== Uncharacterized protein (LOC100789438) in Glycine max [I1J4B5] ==

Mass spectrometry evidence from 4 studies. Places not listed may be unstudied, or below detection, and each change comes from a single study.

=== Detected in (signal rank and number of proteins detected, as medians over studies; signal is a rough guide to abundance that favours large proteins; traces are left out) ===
leaf | no. 930 of 4500 (2 studies, 800 to 1100)
root | no. 1500 of 5500 (1 study)
seed | no. 1900 of 3500 (1 study)